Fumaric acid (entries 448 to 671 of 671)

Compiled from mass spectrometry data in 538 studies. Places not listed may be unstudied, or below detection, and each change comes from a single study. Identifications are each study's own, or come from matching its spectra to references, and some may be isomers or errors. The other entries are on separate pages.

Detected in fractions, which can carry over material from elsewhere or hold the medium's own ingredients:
C2C12 myotubes, culture medium (Mus musculus)  1 study
cortical astrocytes, culture medium (Mus musculus)  1 study
heart interstitial fluid, interstitial fluid (Mus musculus)  1 study
kidney interstitial fluid, interstitial fluid (Mus musculus)  1 study
liver interstitial fluid, interstitial fluid (Mus musculus)  1 study
lung interstitial fluid, interstitial fluid (Mus musculus)  1 study
mesenchymal stem cells, cytosol (Mus musculus)  1 study
mesenchymal stem cells, mitochondria (Mus musculus)  1 study
cultured cells, culture medium (Streptococcus mutans)  1 study
cultured cells, culture medium (Turicimonas muris)  1 study
surface seawater, particulate matter (microbial community)  1 study
reactor water, culture medium (microbial community)  1 study

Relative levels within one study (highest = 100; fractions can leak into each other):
Canis lupus familiaris: duodenum 100, ileum 56, rectum 10, colon 9
Mus musculus: heart interstitial fluid interstitial fluid 100, liver interstitial fluid interstitial fluid 84, kidney interstitial fluid interstitial fluid 57, lung interstitial fluid interstitial fluid 38

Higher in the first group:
mouse 3T3-L1 cells; MDI differentiation day 2 vs undifferentiated: 4.7-fold (n=3)
mouse 3T3-L1 cells; MDI differentiation day 4 vs undifferentiated: 5.7-fold (n=3)
mouse 3T3-L1 cells; MDI differentiation day 8 vs undifferentiated: 5.6-fold (n=3)
mouse 3T3-L1 cells; day 7 of differentiation vs day 0, control siRNA: 7.2-fold (n=3)
mouse 3T3-L1 cells; dimethyl-α-KG vs none, Idh3b siRNA, day 7 of differentiation: 2.6-fold (n=3)
human 8988T pancreatic cancer cells; 1 mM dimethyl-alpha-ketoglutarate vs vehicle (methyl acetate): 4.8-fold (n=3)
human A375 melanoma cells; ranolazine vs no ranolazine in vemurafenib-resistant cells: 1.5-fold (n=4)
bovine aortic endothelial cells; glutamine and glucose deprivation vs complete medium, 8 h: 4-fold (n=3)
blood plasma of fasting northern elephant seals; 120 min vs 0 min of insulin infusion, late fasting: 1.5-fold (n=5)
blood plasma of BALB/c mice; BST204 100 mg/kg plus 5-FU vs 5-FU alone, in tumor-bearing mice: 2.7-fold (n=6)
blood plasma of BALB/c mice; BST204 200 mg/kg plus 5-FU vs 5-FU alone, in tumor-bearing mice: 2.3-fold (n=6)
plasma of young adult volunteers; immediately after 90-minute run vs before run: 2.3-fold (n=19)
plasma of male Yorkshire swine; DCBI injury and hemorrhagic shock vs sham, 0 min after end of shock: 2.2-fold (n=5)
plasma of male Yorkshire swine; Zone 1 REBOA vs DCBI without REBOA, 240 min after end of shock: 6-fold (n=5)
pulmonary artery plasma from adults with connective tissue disease and suspected or confirmed pulmonary arterial hypertension; recovery vs rest: 1.7-fold (n=61)
radial artery plasma from adults with connective tissue disease and suspected or confirmed pulmonary arterial hypertension; peak exercise vs rest: 1.6-fold (n=55)
radial artery plasma from adults with connective tissue disease and suspected or confirmed pulmonary arterial hypertension; recovery vs rest: 2-fold (n=55)
plasma of adult rhesus macaques; 30% caloric restriction vs ad libitum diet, SIV infected after 11 months of antiretroviral therapy: 1.7-fold (n=6)
serum of human adults; sepsis-induced indirect ARDS vs non-ARDS controls: 1.9-fold (n=30)
serum of adults; type 2 diabetes mellitus vs healthy control: 4.9-fold (n=100)
bone marrow-derived macrophages from Ripk3 knockout mice, differentiated in culture with M-CSF; LPS (100 ng/mL, 24 h) vs PBS, in Ripk3 knockout macrophages: 2.3-fold (n=3)
culture medium of human BT-474 breast cancer cells; 1 µM rotenone vs untreated (24 h): 2.3-fold (n=3)
culture medium of human BT-474 breast cancer cells; 2 µM rotenone vs untreated (24 h): 2.4-fold (n=3)
culture medium of human BT-474 breast cancer cells; 20 µM rotenone vs untreated (24 h): 2.4-fold (n=3)
culture medium of human BT-474 breast cancer cells; 5 µM Fasnall vs vehicle: 2.1-fold (n=3)
culture medium of human BT-474 breast cancer cells; 10 µM Fasnall vs vehicle: 1.8-fold (n=3)
culture medium of human BT-474 breast cancer cells; 20 µM Fasnall vs vehicle: 2.7-fold (n=3)
mature seeds (caryopses) of rice; cultivar Kasalath (indica) vs cultivar Nipponbare (japonica): 2.4-fold (n=4)
cecal content of cefoperazone-treated adult C57BL/6 mice; 12 h after C. difficile challenge vs before challenge: 9.9-fold (n=7)
cecal content of cefoperazone-treated adult C57BL/6 mice; 30 h after C. difficile challenge vs before challenge: 11-fold (n=7)
caecal contents of adult male colonized germ-free C57BL/6J mice; restraint stress (collected 45 min later) vs naive: 1.9-fold (n=7)
cecal contents of specific-pathogen-free female BALB/c mice; fiber-rich diet vs fiber-free diet: 3.9-fold (n=4)
cecal contents of BALB/c mice colonized with a 14-member synthetic human gut microbiota vs cecal contents of germ-free BALB/c mice; 14SM colonization vs germ-free, both on fiber-free diet: 3.4-fold (n=4)
cecal contents of BALB/c mice colonized with a 14-member synthetic human gut microbiota vs cecal contents of germ-free BALB/c mice; 14SM colonization vs germ-free, both on fiber-rich diet: 3.8-fold (n=4)
frozen cerebrospinal fluid of CD-1 mice vs frozen cerebrospinal fluid of adult CD-1 mice; embryonic (E14.5) CSF vs adult female CSF, both frozen: 1.8-fold (n=4)
frozen cerebrospinal fluid of CD-1 mice vs frozen cerebrospinal fluid of adult CD-1 mice; embryonic (E14.5) CSF vs adult male CSF, both frozen: 1.6-fold (n=4)
cortex of mice; decapitation and cryopreservation vs focused microwave fixation: 2.2-fold (n=3)
Saccharomyces cerevisiae cells grown in YPAD medium; concanamycin A vs DMSO, wild-type: 1.6-fold (n=4)
Saccharomyces cerevisiae cells grown in SD medium with leucine; concanamycin A vs DMSO, vps27 knockout: 1.7-fold (n=4)
Streptococcus gordonii DL1 cells grown in chemically defined medium with 0.2% glucose; 5% D-tagatose vs no D-tagatose, both with 0.2% glucose: 3.9-fold (n=4)
Saccharomyces cerevisiae BY4743 cells; mct1 deletion vs wild type, both with empty vector, after shift to raffinose: 2.1-fold (n=3)
culture supernatant of Clostridium innocuum grown anaerobically in modified BHI broth vs uninoculated modified BHI broth processed like culture supernatants; Clostridium innocuum culture vs uninoculated medium: 4.6-fold (n=4)
culture supernatant of Bacteroides caecimuris grown anaerobically in modified BHI broth vs uninoculated modified BHI broth processed like culture supernatants; Bacteroides caecimuris culture vs uninoculated medium: 42-fold (n=4)
culture supernatant of Muribaculum intestinale grown anaerobically in modified BHI broth vs uninoculated modified BHI broth processed like culture supernatants; Muribaculum intestinale culture vs uninoculated medium: 4.7-fold (n=4)
culture supernatant of Flavonifractor plautii grown anaerobically in modified BHI broth vs uninoculated modified BHI broth processed like culture supernatants; Flavonifractor plautii culture vs uninoculated medium: 3-fold (n=4); this study has 3 more such comparisons
met6 knockout Saccharomyces cerevisiae CEN.PK cells; 4 h methionine removal vs 0 h (methionine-supplemented): 3-fold (n=3)
met6 knockout Saccharomyces cerevisiae CEN.PK cells; 15 h methionine removal vs 0 h (methionine-supplemented): 3.3-fold (n=3)
SAM1 SAM2 double-knockout Saccharomyces cerevisiae cells (CEN.PK); 4 h after SAM withdrawal vs 0 h: 5.4-fold (n=3)
SAM1 SAM2 double-knockout Saccharomyces cerevisiae cells (CEN.PK); 6 h after SAM withdrawal vs 0 h: 10-fold (n=3)
SAM1 SAM2 double-knockout Saccharomyces cerevisiae cells (CEN.PK); 15 h after SAM withdrawal vs 0 h: 4.2-fold (n=3)
embryos dissected from dry mature seeds of barley landrace HOR 2110 (B1); drought vs control conditions during seed production: 2.4-fold (n=3)
whole zebrafish embryos at 48 h post-fertilization; 40 uM Fasnall vs vehicle (DMSO): 1.7-fold (n=3)
embryos dissected from seeds of malting barley breeding line HOR 4710; maternal drought vs control conditions, dry seeds: 2.8-fold (n=3)
feces of germ-free C57BL/6 mice; Bacteroides acidifaciens colonization vs germ-free: 7.8-fold (n=4)
feces of germ-free C57BL/6 mice; Escherichia coli colonization vs germ-free: 6.7-fold (n=3)
feces of adult male Swiss Webster mice; Citrobacter portucalensis mono-colonization vs germ-free: 19-fold (n=8)
feces of mice; iron dextran infusion vs saline infusion: 1.7-fold (n=27)
stool of mice; 11 Gy irradiation vs not irradiated, both after saline infusion: 1.7-fold (n=4)
feces of female C57BL/6J mice bearing subcutaneous tumors; high-cellulose purified diet with 1.9% inulin vs low-fiber purified diet, both with anti-PD-1: 3-fold (n=6)
feces of female C57BL/6J mice bearing subcutaneous tumors; high-cellulose purified diet with 8% inulin vs low-fiber purified diet, both with anti-PD-1: 17-fold (n=6)
mouse Fh1-/- kidney-derived cell clones CL1 and CL19 vs mouse Fh1fl/fl kidney-derived cells; Fh1 knockout vs Fh1fl/fl, both with non-targeting siRNA: 24-fold (n=5)
hearts of adult mice; STZ diabetes vs non-diabetic control, both isoproterenol-injected: 2-fold (n=4)
hearts of adult mice; isoproterenol vs saline injection in STZ diabetic mice: 1.9-fold (n=5)
heart of adult mice; 9 Gy irradiation vs no irradiation, both iron-infused: 1.5-fold (n=5)
hippocampus of mice; decapitation and cryopreservation vs focused microwave fixation: 1.6-fold (n=3)
human HOG oligodendroglioma cells expressing empty vector; BAY 2402234 vs DMSO, in empty-vector cells: 1.7-fold (n=8)
human HOG oligodendroglioma cells expressing IDH1 R132H; BAY 2402234 vs DMSO, in IDH1 R132H cells: 1.6-fold (n=8)
magnetically purified Plasmodium falciparum 3D7 trophozoite-infected human red blood cells vs uninfected human red blood cells; P. falciparum-infected vs uninfected red blood cells, both untreated: 2.9-fold (n=3, technical repeats)
magnet-purified trophozoite-stage Plasmodium falciparum 3D7-infected human red blood cells; atovaquone vs DMSO: 2.4-fold (n=4)
MACS-purified trophozoite-stage Plasmodium falciparum Dd2 infected red blood cells; atovaquone (10x IC50, 2.5 h) vs no drug: 2.6-fold (n=3)
Fh1 floxed mouse kidney epithelial cells expressing Cas9; Fh1 knockout vs Fh1 floxed, both with Cas9 only: 9.9-fold (n=3)
whole 7-day-old zebrafish larvae; ndufs2-/- vs wild type: 2.3-fold (n=3)
rosette leaves of 3-week-old Arabidopsis thaliana Col-0 (DR5 line) plants; drought for 12 days vs well-watered, wild type: 2.7-fold (n=5)
rosette leaves of 3-week-old Arabidopsis thaliana Col-0 (DR5 line) plants; drought for 12 days vs well-watered, hda6 mutant: 2.9-fold (n=5)
rosette leaves of 3-week-old Arabidopsis thaliana Col-0 (DR5 line) plants; drought for 14 days vs well-watered, hda6 mutant: 2.2-fold (n=4)
liver of adult male C57BL/6J mice; CDAHFD for 8 weeks vs standard chow diet: 1.9-fold (n=6)
liver of adult male C57BL/6J mice; CDAHFD for 12 weeks vs standard chow diet: 1.7-fold (n=6)
liver of adult male C57BL/6J mice fasted 16 h and then fed a liquid diet; high-protein diet vs normal control diet, in streptozotocin-induced diabetic mice: 1.5-fold (n=8)
liver of 1-year-old rats; human amylin transgenic (HIP) vs wild type: 1.7-fold (n=10)
liver of adult male and female C57BL/6J mice; high-fat diet vs normal chow diet: 2-fold (n=39)
human MDS-L myelodysplastic syndrome cells; 1 nM OT82 vs untreated: 1.6-fold (n=4)
human MDS-L myelodysplastic syndrome cells; 100 nM OT82 vs untreated: 1.5-fold (n=4)
human NALM6 leukemia cells; BCS plus copper chloride vs BCS alone: 2-fold (n=3)
sorted LPS-primed peritoneal macrophages from mice; engulfing vs unexposed macrophages, 8 h: 1.9-fold (n=3)
leukodepleted packed red blood cells from healthy adult donors in ACD-A/AS-3 additive solution, cold-stored; 42 days of cold storage vs 1 day: 2.5-fold (n=6)
right atrial tissue of ex vivo Langendorff-perfused rat hearts; 25 min ischemia with 30 min reperfusion vs non-ischemic control: 41-fold (n=3)
seeds of cowpea (Vigna unguiculata); soaked 5 h vs control (unsoaked) seeds: 2.6-fold (n=3)
seeds of cowpea (Vigna unguiculata); 35 °C vs 25 °C germination, both dark and 80% water: 1.7-fold (n=3)
human SEM leukemia cells expressing RFP; SLC31A1 knockout vs control intergenic sgRNA, both expressing RFP: 1.6-fold (n=3)
human SEM leukemia cells; pyruvate and uridine supplementation vs none, both with 50 uM BCS: 1.9-fold (n=3)
human SGBS cells during adipogenic differentiation; day 12 vs day 0 of adipogenic differentiation: 2.8-fold (n=6)
human SGBS cells differentiated into adipocytes in culture (intracellular extracts); rosiglitazone vs no rosiglitazone, both with GW9662: 1.8-fold (n=4)
human SGBS cells differentiated in culture into adipocytes; rosiglitazone vs untreated differentiation: 16-fold (n=4)
shoots of Arabidopsis thaliana accession Col-0; nitrogen deficiency vs nitrogen sufficient, both well watered: 2.9-fold (n=6)
shoots of Arabidopsis thaliana accession Col-0; combined drought and nitrogen deficiency vs well watered nitrogen sufficient: 3-fold (n=8)
shoots of Arabidopsis thaliana accession Bur-0; mild drought vs well watered, both nitrogen sufficient: 1.6-fold (n=7)
shoots of Arabidopsis thaliana accession Bur-0; nitrogen deficiency vs nitrogen sufficient, both well watered: 2.4-fold (n=7); this study has 3 more such comparisons
mitochondria isolated from skeletal muscle of female C57BL/6J mice, incubated in vitro with substrates; 20 min vs 0 min of incubation with 9.6 µM palmitic acid: 1.9-fold (n=5)
gastrocnemius muscle of mice; muscle insulin receptor and IGF-1 receptor double knockout vs floxed control, both given saline: 2.2-fold (n=6)
human small airway epithelial cells in culture; hMPV 24 h vs hMPV 0 h: 1.6-fold (n=3)
spleen of mice; 11 Gy irradiation vs not irradiated, both iron-infused: 1.5-fold (n=5)

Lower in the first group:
mouse 3T3-L1 cells; Idh3b siRNA vs control siRNA, day 7 of differentiation: 2.8-fold (n=3)
human A375 melanoma cells; vemurafenib-resistant vs parental: 2.2-fold (n=4)
human A549 lung carcinoma cells; mild starvation medium for 16 h vs control medium: 1.6-fold (n=4)
human BIN-67 ovarian cancer cells; glutamine deprivation (24 h) vs untreated: 4.5-fold (n=4)
biofilms of Escherichia coli grown for 72 h in CFA medium; 0.25% MgSO4 vs 0.01% MgSO4: 11-fold (n=5)
biofilms of Escherichia coli grown for 72 h in CFA medium; 0.40% MgSO4 vs 0.01% MgSO4: 3.5-fold (n=5)
biofilms of Escherichia coli grown for 72 h in CFA medium; 0.50% MgSO4 vs 0.01% MgSO4: 3.6-fold (n=5)
blood plasma of C57BL/6 mice; aged vs young: 2.1-fold (n=5)
blood plasma of rats; bacitracin and streptomycin vs no antibiotics, both on normal diet: 1.5-fold (n=6)
blood plasma of rats; bacitracin and streptomycin vs no antibiotics, both on fructose diet: 1.6-fold (n=5)
blood plasma of BALB/c mice; CT26 tumor-bearing vs non-tumor-bearing: 3.4-fold (n=6)
blood plasma of BALB/c mice; 5-FU vs untreated, in tumor-bearing mice: 3.7-fold (n=6)
serum of adult human patients; pancreatic cancer with stable weight vs control: 1.6-fold (n=10)
serum of adult male C57BL/6 mice; chronic Toxoplasma gondii infection (7 weeks) vs uninfected: 3-fold (n=8)
serum of adult mice after cecal ligation and puncture vs serum of adult mice after sham surgery; cecal ligation and puncture vs sham surgery, both gavaged with 12C-serine: 1.6-fold (n=4)
serum of adult mice after cecal ligation and puncture vs serum of adult mice after sham surgery; cecal ligation and puncture vs sham surgery, both gavaged with 13C-serine: 2.4-fold (n=4)
serum of female C57BL/6J mice bearing subcutaneous tumors; low-fiber purified diet vs chow, both with anti-PD-1: 1.6-fold (n=8)
serum of adult male CD2F1 mice bearing C26 colon carcinoma tumors; cachectic vs non-cachectic C26 tumor, both on isocaloric feeding: 2-fold (n=10)
bone marrow-derived macrophages from mice; LPS + IFN-gamma (18 h) vs untreated, in wild-type cells: 1.6-fold (n=4)
bone marrow-derived macrophages from mice; LPS + IFN-gamma (18 h) vs untreated, in Hif1a knockout cells: 1.5-fold (n=4)
primary bone mesenchymal stem cells of young male rats cultured on titanium substrates; BPTES@MNT-coated titanium vs plain titanium: 1.5-fold (n=3)
human iPSC-derived brain organoids; PTEN, TP53, CDKN2A and CDKN2B knockout vs wild type, both 1 month old: 2.6-fold (n=5)
human BT-474 breast cancer cells; 0.05 µM rotenone vs untreated (24 h): 3.1-fold (n=3)
human BT-474 breast cancer cells; 0.1 µM rotenone vs untreated (24 h): 3.3-fold (n=3)
human BT-474 breast cancer cells; 1 µM rotenone vs untreated (24 h): 2.6-fold (n=3)
human BT-474 breast cancer cells; 2 µM rotenone vs untreated (24 h): 2.5-fold (n=3); this study has 3 more such comparisons
human BT-474 breast cancer cells; 5 µM Fasnall vs vehicle: 2.8-fold (n=3)
human BT-474 breast cancer cells; 10 µM Fasnall vs vehicle: 2.8-fold (n=3)
human BT-474 breast cancer cells; 20 µM Fasnall vs vehicle: 2.4-fold (n=3)
human BT-474 breast cancer cells; 40 µM Fasnall vs vehicle: 3.7-fold (n=3)
human BT-474 breast cancer cells (intracellular metabolites); 5 uM Fasnall vs untreated: 1.9-fold (n=3)
human BT-474 breast cancer cells (intracellular metabolites); 40 uM Fasnall vs untreated: 4.5-fold (n=3)
human BT-474 breast cancer cells (intracellular metabolites); 5 mM dimethylmalonate vs untreated: 1.9-fold (n=3)
activated splenic naive CD8+ T cells from male C57BL/6J mice, cultured with anti-CD3, anti-CD28 and IL-2 for 24 h; G6pd knockout vs G6pd control: 8.2-fold (n=3)
activated splenic CD8+ T cells from mice, cultured 24 h with anti-CD3, anti-CD28 and IL-2; Pgd knockout vs Pgd flox/flox control: 3-fold (n=3)
cecal contents of gnotobiotic Swiss Webster mice colonized with B. thetaiotaomicron, C. sporogenes and E. coli; wild-type C. difficile R20291 infection vs uninfected: 2.3-fold (n=4)
cecal contents of gnotobiotic Swiss Webster mice colonized with B. thetaiotaomicron, C. sporogenes and E. coli; wild-type vs toxin-deficient C. difficile R20291 infection: 2.3-fold (n=5)
luminal contents of the cecum of C57BL/6 mice; amoxicillin vs vehicle: 3.1-fold (n=6)
luminal contents of the colon of C57BL/6 mice; amoxicillin vs vehicle: 5.4-fold (n=5)
Saccharomyces cerevisiae cells grown in YPAD medium; rapamycin vs DMSO, wild-type: 2-fold (n=4)
Saccharomyces cerevisiae cells grown in YPAD medium; rapamycin vs DMSO, gem1 knockout: 2.9-fold (n=4)
Saccharomyces cerevisiae cells grown in SD medium with leucine; vps27 knockout vs wild-type, both DMSO: 1.9-fold (n=3)
culture supernatant of Lactobacillus reuteri grown anaerobically in modified BHI broth vs uninoculated modified BHI broth processed like culture supernatants; Limosilactobacillus reuteri culture vs uninoculated medium: 86-fold (n=4)
culture supernatant of Enterococcus faecalis grown anaerobically in modified BHI broth vs uninoculated modified BHI broth processed like culture supernatants; Enterococcus faecalis culture vs uninoculated medium: 89-fold (n=4)
Escherichia coli BW25113 cells grown in MOPS rich medium vs Escherichia coli BW25113 cells grown in MOPS minimal medium with glucose; MOPS rich medium vs MOPS minimal medium, growth stages pooled: 2.7-fold (n=12)
co-culture of Lentilactobacillus kefiri and Lactobacillus kefiranofaciens cells grown in MRS medium; 37 °C vs 30 °C growth temperature: 3.8-fold (n=10)
Breviolum minutum cultures (strain RT2) grown in F/2 medium; antibiotic mix plus Triton X-100 vs untreated: 1.7-fold (n=5)
human DIPG IV H3K27M glioma cells; glutamine-free medium vs regular medium with glutamine: 3.3-fold (n=3)
human DIPG XVII H3K27M glioma cells; glutamine-free medium vs regular medium with glutamine: 2.6-fold (n=3)
culture medium of human DIPG IV H3K27M glioma cells; glutamine-free medium vs regular medium with glutamine: 2.8-fold (n=3)
culture medium of human DIPG XVII H3K27M glioma cells; glutamine-free medium vs regular medium with glutamine: 2.3-fold (n=3)
culture medium of human DIPG XVII H3K27M glioma cells; glutamine-free medium with alpha-ketoglutarate vs regular medium with glutamine: 2.6-fold (n=3)
luminal contents of the distal small intestine of C57BL/6 mice; amoxicillin vs vehicle: 4.3-fold (n=6)
culture supernatant of human A+ erythrocyte cultures; Babesia divergens infection vs uninfected: 3.2-fold (n=5)
feces of weaned piglets; day 6 vs day -1 in sham-dosed controls: 6.7-fold (n=4)
feces of AOM/DSS-treated C57BL/6 mice with a humanized gut microbiome; ketogenic diet vs standard diet: 2.4-fold (n=8)
cultured human fibroblasts from patients; SUCLA2-mutant patient vs control fibroblasts, standard culture: 1.5-fold (n=7)
cultured human fibroblasts from patients; SUCLA2-mutant patient vs control fibroblasts, after 5 days in low serum: 2.3-fold (n=7)
heart of symptomatic mice; CHCHD10 S59L/+ knock-in vs wild type: 1.9-fold (n=12)
human HEK293T cells; SDHB knockout vs wild type: 3.9-fold (n=6)
human HEK293T cells; UQCRC1 knockout vs wild type: 4.5-fold (n=6)
culture medium of HL-1 atrial cardiomyocyte cells transduced with MuRF1 shRNA adenovirus; 6 h stretch vs no stretch, MuRF1 shRNA: 1.7-fold (n=6)
MACS-purified trophozoite-stage Plasmodium falciparum-infected red blood cells from culture; RYL-552 (10x IC50, 2.5 h) vs untreated: 1.6-fold (n=3)
magnetically purified Plasmodium falciparum 3D7-infected red blood cells; AZD0156 (10x IC50, 2.5 h) vs no drug: 1.9-fold (n=3)
MACS-purified Plasmodium falciparum 3D7 infected human red blood cells at about 24 h post-invasion; artemisinin vs DMSO control: 1.5-fold (n=9)
mouse intestinal organoids cultured in IntestiCult medium; 10 mM fructose (24 h) vs control: 2.4-fold (n=3)
human JHOC5 ovarian cancer cells with doxycycline-inducible FDX2 knockout; FDX2 loss (doxycycline withdrawal for 5 days) vs FDX2 expressed (with doxycycline): 1.6-fold (n=4)
human K562 cells; 100 nM folic acid vs 2000 nM folic acid: 1.6-fold (n=3)
human K562 cells; SHIN1 (1.25 uM, 48 h) vs vehicle, both in 2000 nM folic acid: 2.3-fold (n=3)
third leaf of red leaf lettuce (cv. Banchu Red Fire) seedlings grown hydroponically; green LED (524 nm) vs white fluorescent light, 1 day at 300 µmol/(m2 s): 1.7-fold (n=5)
rosette leaves of 3-week-old Arabidopsis thaliana Col-0 (DR5 line) plants; drought for 14 days vs well-watered, wild type: 3.2-fold (n=5)
leaves of Nicotiana tabacum (White Burley) plants; M-CMV infection (white chlorosis stage) vs uninfected control: 3.6-fold (n=4)
leaves of 4-week-old Brassica nigra plants; methyl jasmonate vs mock-sprayed control: 1.7-fold (n=10)
leaves of 4-week-old Brassica nigra plants; Pieris brassicae caterpillar herbivory vs no herbivory: 1.8-fold (n=10)
liver of adult zebrafish; antimicrobials vs untreated control: 2.6-fold (n=8)
human MCF7 breast cancer cells; mild starvation medium for 16 h vs control medium: 1.5-fold (n=4)
human MDA-MB-468 breast cancer cells; homocysteine medium (24 h) vs methionine medium: 1.6-fold (n=4)
human MDA-MB-468 breast cancer cells; homocysteine medium (48 h) vs methionine medium: 1.8-fold (n=4)
mouse erythroleukemia (MEL) cells; SHIN1 (1.25 uM) vs vehicle, both in 2000 nM folic acid: 2-fold (n=3)
mouse erythroleukemia (MEL) cells in culture; 100 nM folic acid for 4 days vs 2,000 nM folic acid: 1.5-fold (n=4)
mouse erythroleukemia (MEL) cells in culture; 100 nM folic acid for 6 days vs 2,000 nM folic acid: 1.7-fold (n=3)
mouse erythroleukemia (MEL) cells in culture; 100 nM folic acid for 8 days vs 2,000 nM folic acid: 1.8-fold (n=3)
mitochondrial fraction of mouse bone marrow mesenchymal stem cells, cultured; hypoxia vs normoxia: 1.9-fold (n=4)
luminal contents of the mid small intestine of C57BL/6 mice; amoxicillin vs vehicle: 2.9-fold (n=6)
human MOLT16 leukemia cells; BCS vs vehicle: 1.5-fold (n=3)
human monocyte-derived macrophages differentiated with M-CSF; Leishmania donovani infection (36 h) vs uninfected: 4.9-fold (n=5)
mother bulbs of field-grown Corydalis yanhusuo; maturity period vs expansion period: 5.2-fold (n=3)
human NALM6 leukemia cells; BCS vs vehicle: 2.2-fold (n=3)
red blood cells of mice; 11 Gy irradiation vs not irradiated, after saline infusion: 1.5-fold (n=4)
whole seedlings of Arabidopsis thaliana Col-0 grown in liquid culture; Ky-2 plus NaCl vs NaCl alone, 10 h: 1.6-fold (n=6)
whole seedlings of Arabidopsis thaliana Col-0 grown in liquid culture; Ky-2 plus NaCl vs NaCl alone, 24 h: 1.7-fold (n=5)
human SEM B-cell acute lymphoblastic leukemia cells; 6-mercaptopurine (24 h) vs none, both with BCS: 1.9-fold (n=3)
human SGBS cells during adipogenic differentiation; day 3 vs day 0 of adipogenic differentiation: 2.3-fold (n=6)
human SGBS cells during adipogenic differentiation; day 6 vs day 0 of adipogenic differentiation: 3.3-fold (n=6)
human SGBS cells during adipogenic differentiation; day 9 vs day 0 of adipogenic differentiation: 2.3-fold (n=6)
shoots of 2-week-old Arabidopsis thaliana Col plants grown under high CO2; 24 h vs 2 min after shift from high CO2 to ambient air: 1.7-fold (n=3)
extramitochondrial buffer of isolated skeletal muscle mitochondria from adult male mice; 20 min vs 0 min incubation with 9.6 uM palmitoyl carnitine: 2.4-fold (n=6)
cooked pectoralis profundus muscle of Black Angus cattle; pasture-finished vs grain-finished: 2.5-fold (n=17)
small cell lung cancer cells derived from Rb1/Trp53 floxed (RP) mouse tumours; ASCL1-high neuroendocrine floaters vs ASCL1-low non-neuroendocrine stickers: 3.1-fold (n=10)
son bulbs of field-grown Corydalis yanhusuo; maturity period vs expansion period: 1.8-fold (n=3)
human U2OS osteosarcoma cells with AP20187-dimerizable PERK; AP20187 24 h vs vehicle, wild-type ATF4: 1.8-fold (n=3)
human UMRC-6 clear cell renal carcinoma cells expressing CRISPR guides; SLC1A1 knockout vs non-targeting control guide: 2.1-fold (n=3)

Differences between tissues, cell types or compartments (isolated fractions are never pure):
Mus musculus; kidney vs heart: 1.9-fold lower (n=8)
Mus musculus interstitial fluid; kidney vs heart interstitial fluid: 2.3-fold lower (n=8)
Mus musculus interstitial fluid; lung vs heart interstitial fluid: 1.9-fold lower (n=8)
roots of wild-type Arabidopsis thaliana grown on ArtSoil for 3 weeks; 4 cm root segment vs 2 cm root segment: 4.6-fold lower (n=3)
roots of wild-type Arabidopsis thaliana grown on ArtSoil for 3 weeks; 6 cm root segment vs 2 cm root segment: 4.3-fold lower (n=3)
Corydalis yanhusuo; son bulb vs mother bulb, maturity period: 2.3-fold higher (n=3)